ZNF561 – Zinc finger protein 561 in Homo sapiens [Q8N587]

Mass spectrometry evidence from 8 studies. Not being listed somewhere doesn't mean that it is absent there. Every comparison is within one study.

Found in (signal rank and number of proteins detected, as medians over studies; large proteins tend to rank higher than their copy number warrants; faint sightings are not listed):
- Merkel cell carcinoma xenograft tumor (Homo sapiens with Mus musculus) — #4400 of 11000 (1 study)
- HFFF-TERT fibroblasts (Homo sapiens with human cytomegalovirus) — #4800 of 7300 (1 study)

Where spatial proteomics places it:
- nucleus — NCI-H1568 cells, NCI-H1975 cells, NCI-H2009 cells, NCI-H727 cells

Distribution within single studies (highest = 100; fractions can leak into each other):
- fractions of HEK293T cells: microsomes 100, whole 55, SEC61b-positive ER membrane vesicles 45

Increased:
- proliferative early-passage human IMR90 lung fibroblasts; DMAG-17 (3 days) vs untreated: 1.5-fold (n=3)
- human IMR90 lung fibroblasts; 8 uM Bortezomib (4 h) vs untreated, proliferative cells: 1.7-fold (n=4)
- human IMR90 lung fibroblasts; 8 uM Bortezomib (4 h) vs untreated, senescent cells: quantified only in Senescent + Bortezomib (n=4)

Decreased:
- human IMR90 lung fibroblasts; replicative senescence vs proliferative: quantified only in Proliferative (n=4)
- human LNCaP cells; compound T (48 h) vs DMSO: 2.9-fold (n=3)
- human PaTu-8902 pancreatic cancer cells; 5 uM brequinar (7 days) vs DMSO: 1.3-fold (n=3)

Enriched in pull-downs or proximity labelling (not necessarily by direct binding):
- anti-p62 immunoprecipitates from human A549 cells vs IgG control immunoprecipitates from human A549 cells; p62 pull-down vs IgG control, untreated cells: quantified only in p62 IP untreated (n=4)

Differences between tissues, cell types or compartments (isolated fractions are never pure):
- human HEK293T cells expressing cleavable epitope-tagged SEC61b; microsomes vs cell lysate: 1.8-fold higher (n=3)